Rtl8b, CAAX box 1 homolog A (Human) in Mus musculus [Q9D1F0]

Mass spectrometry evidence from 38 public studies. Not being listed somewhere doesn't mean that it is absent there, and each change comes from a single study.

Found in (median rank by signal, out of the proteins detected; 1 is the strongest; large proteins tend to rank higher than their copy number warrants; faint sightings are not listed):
* spinal cord stem cell cultures: no. 1900 of 7700 (1 study)
* hypothalamus: no. 2400 of 6600 (2 studies, 2200 to 2600)
* primary neurons: no. 2900 of 9200 (1 study)
* thalamus: no. 3700 of 8800 (1 study)
* neural progenitor cells: no. 3200 of 6300 (1 study)
* MIN6 cells: no. 3700 of 8300 (1 study)
* hippocampal neurons: no. 3600 of 7300 (2 studies, 2600 to 4600)
* pancreatic epithelial cells: no. 3100 of 5400 (1 study)
* embryonic fibroblasts: no. 3900 of 8000 (2 studies, 3700 to 4200)
* brain: no. 3500 of 6300 (8 studies, middle half 3000 to 4000)
* kidney: no. 3700 of 6800 (1 study)
* bEnd.3 cells: no. 3400 of 5600 (1 study)
* pancreatic islets: no. 4000 of 7200 (2 studies, 3700 to 4300)
* spinal cord neural stem cells: no. 3600 of 5400 (1 study)
* cortical neurons: no. 3800 of 6000 (1 study)
* astrocytes: no. 4200 of 6200 (1 study)
* cerebellum: no. 4500 of 6900 (1 study)
* testis: no. 4600 of 7200 (1 study)
* cerebral cortex: no. 4500 of 7000 (1 study)
* hippocampus: no. 5000 of 7700 (3 studies, 3600 to 5600)
* kidney glomerulus: no. 5400 of 8800 (1 study)
* gonadal white adipocytes: no. 5100 of 7600 (1 study)

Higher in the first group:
* Psme3 siRNA vs control luciferase siRNA — mouse C2C12 myoblast cells — 1.6-fold (n=2)
* 32 °C vs 37 °C, both in 350 mOsm/l medium — quiescent primary lung fibroblasts from mice, grown to confluence in culture — 1.3-fold (n=2)
* beta-cell Vps41 knockout vs floxed control — pancreatic islets of female mice — 1.8-fold (n=3)

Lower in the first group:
* Myc knockout vs control — splenic follicular B cells from mice, sorted and activated in culture with anti-IgM and IL-4 for 24 h — quantified only in Control (n=3)
* 4 weeks vs 1 week of age — brain of C57BL/6J mice — 2.1-fold (n=9)
* 200 nM halofuginone (5 h) vs untreated, in eIF2α S/S cells — mouse embryonic fibroblasts with wild-type eIF2α (S/S) — 2.2-fold (n=2)
* 200 nM halofuginone (5 h) vs untreated, in eIF2α A/A cells — mouse embryonic fibroblasts with non-phosphorylatable eIF2α (S51A, A/A) — 2.6-fold (n=2)
* 450 mOsm/l medium vs 350 mOsm/l control, both at 37 °C — quiescent primary lung fibroblasts from mice, grown to confluence in culture — 1.5-fold (n=2)

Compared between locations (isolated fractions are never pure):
* brain capillary fraction vs whole brain lysate — Mus musculus — 2.4-fold lower (n=4)